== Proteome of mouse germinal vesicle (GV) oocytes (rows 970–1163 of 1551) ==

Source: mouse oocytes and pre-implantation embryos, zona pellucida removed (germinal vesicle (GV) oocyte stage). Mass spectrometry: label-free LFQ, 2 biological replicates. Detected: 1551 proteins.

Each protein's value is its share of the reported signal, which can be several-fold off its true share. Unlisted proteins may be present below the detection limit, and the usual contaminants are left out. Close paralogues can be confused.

Symbol	Description	Amount (ppm)
Kpna6	Importin subunit alpha-7	32
Sec11a	Signal peptidase complex catalytic subunit SEC11A	32
Cnot9	CCR4-NOT transcription complex subunit 9	32
Sdf2l1	Stromal cell-derived factor 2-like protein 1	32
Hnrnpd	Heterogeneous nuclear ribonucleoprotein D0	32
Stt3b	Dolichyl-diphosphooligosaccharide--protein glycosyltransferase subunit STT3B	31
Tbcb	Tubulin-folding cofactor B	31
Tjp1	Tight junction protein 1	31
Vcl	Vinculin	31
Trappc3	Trafficking protein particle complex subunit 3	31
Cnn3	Calponin-3	31
C1qbp	Complement component 1 Q subcomponent-binding protein, mitochondrial	31
Bcap29	B-cell receptor-associated protein 29	31
Adsl	Adenylosuccinate lyase	31
Gpx3	Glutathione peroxidase 3	31
Acadsb	Short/branched chain specific acyl-CoA dehydrogenase, mitochondrial	31
Rnf170	E3 ubiquitin-protein ligase RNF170	31
Ciao1	Probable cytosolic iron-sulfur protein assembly protein CIAO1	31
Pdpk1	3-phosphoinositide-dependent protein kinase 1	31
Psmd4	26S proteasome non-ATPase regulatory subunit 4	31
Ndufv2	NADH dehydrogenase [ubiquinone] flavoprotein 2, mitochondrial	31
Dync1i2	Cytoplasmic dynein 1 intermediate chain 2	30
Fkbp1a	Peptidyl-prolyl cis-trans isomerase FKBP1A	30
Dlgap5	Disks large-associated protein 5	30
Mcm3	DNA replication licensing factor MCM3	30
Fhip1a	FHF complex subunit HOOK-interacting protein 1A	30
Ap2a2	AP-2 complex subunit alpha-2	30
Fbp2	Fructose-1,6-bisphosphatase isozyme 2	30
Patl2	Protein PAT1 homolog 2	30
Plxnb2	Plexin-B2	30
Pithd1	PITH domain-containing protein 1	29
Degs1	Sphingolipid delta(4)-desaturase DES1	29
Txndc12	Thioredoxin domain-containing protein 12	29
Hspa1a/Hspa1b	Heat shock 70 kDa protein 1A	29
Nans	N-acetylneuraminate-9-phosphate synthase	29
Psme3	Proteasome activator complex subunit 3	29
Pccb	Propionyl-CoA carboxylase beta chain, mitochondrial	29
Sel1l	Protein sel-1 homolog 1	29
Gfus	GDP-L-fucose synthase	29
Rnf141	RING finger protein 141	28
Ndufb4	NADH dehydrogenase [ubiquinone] 1 beta subcomplex subunit 4	28
Mpst	3-mercaptopyruvate sulfurtransferase	28
Acly	ATP-citrate synthase	28
Emc8	ER membrane protein complex subunit 8	28
Etf1	Eukaryotic peptide chain release factor subunit 1	28
Ndufa12	NADH dehydrogenase [ubiquinone] 1 alpha subcomplex subunit 12	28
Psmd10	26S proteasome non-ATPase regulatory subunit 10	27
Ifit1	Antiviral innate immune response effector IFIT1	27
Mthfd1l	Monofunctional C1-tetrahydrofolate synthase, mitochondrial	27
Psmd12	26S proteasome non-ATPase regulatory subunit 12	27
Nap1l1	Nucleosome assembly protein 1-like 1	27
Ppp2r5c	Serine/threonine-protein phosphatase 2A 56 kDa regulatory subunit gamma isoform	27
Cox5b	Cytochrome c oxidase subunit 5B, mitochondrial	27
Cacybp	Calcyclin-binding protein	27
Sec23a	Protein transport protein Sec23A	27
Hnrnpk	Heterogeneous nuclear ribonucleoprotein K	27
Rps24	Small ribosomal subunit protein eS24	27
Psmc3	26S proteasome regulatory subunit 6A	27
Lsm4	U6 snRNA-associated Sm-like protein LSm4	27
Arf6	ADP-ribosylation factor 6	27
Grpel1	GrpE protein homolog 1, mitochondrial	27
Wnk2	Serine/threonine-protein kinase WNK2	27
Snrpd3	Small nuclear ribonucleoprotein Sm D3	26
Ykt6	Synaptobrevin homolog YKT6	26
Atad1	Outer mitochondrial transmembrane helix translocase	26
Nploc4	Nuclear protein localization protein 4 homolog	26
Coasy	Bifunctional coenzyme A synthase	26
Bpnt1	3'(2'),5'-bisphosphate nucleotidase 1	26
Gfer	FAD-linked sulfhydryl oxidase ALR	26
Csnk2b	Casein kinase II subunit beta	26
Sec61a1	Protein transport protein Sec61 subunit alpha isoform 1	26
Ano10	Anoctamin-10	26
Wars1	Tryptophan--tRNA ligase, cytoplasmic	26
Cul3	Cullin-3	26
Ndufs1	NADH-ubiquinone oxidoreductase 75 kDa subunit, mitochondrial	26
Gdi1	Rab GDP dissociation inhibitor alpha	25
Timm9	Mitochondrial import inner membrane translocase subunit Tim9	25
Lars1	Leucine--tRNA ligase, cytoplasmic	25
Rps6	Small ribosomal subunit protein eS6	25
Dlgap4	Disks large-associated protein 4	25
Atp6v1d	V-type proton ATPase subunit D	25
Naalad2	N-acetylated-alpha-linked acidic dipeptidase 2	25
Tsc22d1	TSC22 domain family protein 1	25
Tfrc	Transferrin receptor protein 1	25
Cdk5rap2	CDK5 regulatory subunit-associated protein 2	25
Arl6ip1	ADP-ribosylation factor-like protein 6-interacting protein 1	24
Eif3f	Eukaryotic translation initiation factor 3 subunit F	24
Gltp	Glycolipid transfer protein	24
Msra	Mitochondrial peptide methionine sulfoxide reductase	24
Pik3cd	Phosphatidylinositol 4,5-bisphosphate 3-kinase catalytic subunit delta isoform	24
Hadh	Hydroxyacyl-coenzyme A dehydrogenase, mitochondrial	24
Mtx1	Metaxin-1	24
Golga2	Golgin subfamily A member 2	24
Vps4a	Vacuolar protein sorting-associated protein 4A	24
Iars2	Isoleucine--tRNA ligase, mitochondrial	23
Coro1b	Coronin-1B	23
Sfr1	Swi5-dependent recombination DNA repair protein 1 homolog	23
Mff	Mitochondrial fission factor	23
Adpgk	ADP-dependent glucokinase	23
Ndufa8	NADH dehydrogenase [ubiquinone] 1 alpha subcomplex subunit 8	23
Iah1	Isoamyl acetate-hydrolyzing esterase 1 homolog	23
Tardbp	TAR DNA-binding protein 43	23
Arhgap1	Rho GTPase-activating protein 1	23
Smc4	Structural maintenance of chromosomes protein 4	23
Arfgef2	Brefeldin A-inhibited guanine nucleotide-exchange protein 2	23
Rpl19	Large ribosomal subunit protein eL19	23
Cacfd1	Calcium channel flower homolog	23
Aaas	Aladin	23
Atic	Bifunctional purine biosynthesis protein ATIC	23
Sil1	Nucleotide exchange factor SIL1	23
Dctn2	Dynactin subunit 2	22
Snd1	Staphylococcal nuclease domain-containing protein 1	22
Abcd3	ATP-binding cassette sub-family D member 3	22
Chmp5	Charged multivesicular body protein 5	22
Stub1	E3 ubiquitin-protein ligase CHIP	22
Scamp3	Secretory carrier-associated membrane protein 3	22
Cast	Calpastatin	22
Tmed3	Transmembrane emp24 domain-containing protein 3	22
Ap1g1	AP-1 complex subunit gamma-1	22
Dipk2a	Divergent protein kinase domain 2A	22
Q91V76	Ester hydrolase C11orf54 homolog	22
Txn	Thioredoxin	22
Pin1	Peptidyl-prolyl cis-trans isomerase NIMA-interacting 1	22
Ndufa10	NADH dehydrogenase [ubiquinone] 1 alpha subcomplex subunit 10, mitochondrial	22
Rabac1	Prenylated Rab acceptor protein 1	22
Rpl21	Large ribosomal subunit protein eL21	21
Mob4	MOB-like protein phocein	21
Ipo8	Importin-8	21
Vamp4	Vesicle-associated membrane protein 4	21
Ap2s1	AP-2 complex subunit sigma	21
Fam107b	Protein FAM107B	21
Calb1	Calbindin	21
Slc25a10	Mitochondrial dicarboxylate carrier	21
Pigk	GPI-anchor transamidase	21
Capn1	Calpain-1 catalytic subunit	21
Aarsd1	Alanyl-tRNA editing protein Aarsd1	21
Aimp2	Aminoacyl tRNA synthase complex-interacting multifunctional protein 2	21
Erlin2/Erlin1	Erlin-2	21
Tmed2	Transmembrane emp24 domain-containing protein 2	21
Bzw1	eIF5-mimic protein 2	21
Nrbp1	Nuclear receptor-binding protein	21
Vapb	Vesicle-associated membrane protein-associated protein B	21
Eif3h	Eukaryotic translation initiation factor 3 subunit H	21
Calu	Calumenin	21
Hdac6	Protein deacetylase HDAC6	21
Scamp1	Secretory carrier-associated membrane protein 1	21
Ap2m1	AP-2 complex subunit mu	21
Ndufv1	NADH dehydrogenase [ubiquinone] flavoprotein 1, mitochondrial	20
Ppp4r1	Serine/threonine-protein phosphatase 4 regulatory subunit 1	20
Bub3	Mitotic checkpoint protein BUB3	20
Sf3b3	Splicing factor 3B subunit 3	20
Dhrs1	Dehydrogenase/reductase SDR family member 1	20
Rabggta	Geranylgeranyl transferase type-2 subunit alpha	20
Ppp6c	Serine/threonine-protein phosphatase 6 catalytic subunit	20
Skic8	Superkiller complex protein 8	20
Bcap31	B-cell receptor-associated protein 31	20
Snu13	NHP2-like protein 1	20
Ubxn4	UBX domain-containing protein 4	20
Nedd8	Ubiquitin-like protein NEDD8	20
Usp47	Ubiquitin carboxyl-terminal hydrolase 47	20
Atp2b1/Atp2b4	Plasma membrane calcium-transporting ATPase 1	20
Lman1	Protein ERGIC-53	20
RtcA	RNA 3'-terminal phosphate cyclase	19
Nif3l1	NIF3-like protein 1	19
Ap2a1	AP-2 complex subunit alpha-1	19
Hras/Kras	GTPase HRas	19
Lamtor2	Ragulator complex protein LAMTOR2	19
Stx17	Syntaxin-17	19
Dnajb1	DnaJ homolog subfamily B member 1	19
Tm9sf4	Transmembrane 9 superfamily member 4	19
Twf1	Twinfilin-1	19
Bin2	Bridging integrator 2	19
Abr	Active breakpoint cluster region-related protein	19
Ptgr1	Prostaglandin reductase 1	19
Sgta	Small glutamine-rich tetratricopeptide repeat-containing protein alpha	18
Fip1l1	Pre-mRNA 3'-end-processing factor FIP1	18
Syncrip	Heterogeneous nuclear ribonucleoprotein Q	18
Synj1	Synaptojanin-1	18
Rpl18	Large ribosomal subunit protein eL18	18
Pitpna	Phosphatidylinositol transfer protein alpha isoform	18
Ankfy1	Rabankyrin-5	18
Zwilch	Protein zwilch homolog	18
Pa2g4	Proliferation-associated protein 2G4	18
Gstk1	Glutathione S-transferase kappa 1	18
Uqcc1	Ubiquinol-cytochrome c reductase complex assembly factor 1	18
Ssb	Lupus La protein homolog	18
Itgb1	Integrin beta-1	18
Cit	Citron Rho-interacting kinase	18
Aktip	AKT-interacting protein	18
Ngly1	Peptide-N(4)-(N-acetyl-beta-glucosaminyl)asparagine amidase	18
Eefsec	Selenocysteine-specific elongation factor	17
Cpne3	Copine-3	17
Blmh	Bleomycin hydrolase	17
Amdhd2	N-acetylglucosamine-6-phosphate deacetylase	17